**Xenopus tropicalis spcs3 Signal peptidase complex subunit 3**

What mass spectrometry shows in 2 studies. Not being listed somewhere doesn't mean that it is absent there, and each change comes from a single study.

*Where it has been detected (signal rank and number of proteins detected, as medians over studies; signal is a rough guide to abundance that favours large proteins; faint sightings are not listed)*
- back skin [no. 660 of 2100 (1 study)]
- toe tip with claw [no. 860 of 2100 (1 study)]
- embryo [no. 880 of 1900 (1 study)]

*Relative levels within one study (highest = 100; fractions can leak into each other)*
- back skin 100, toe tip with claw 68, toe tip 9

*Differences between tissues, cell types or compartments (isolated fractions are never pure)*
- clawless outer toe tips vs back skin [Xenopus tropicalis]: 11-fold lower (n=3)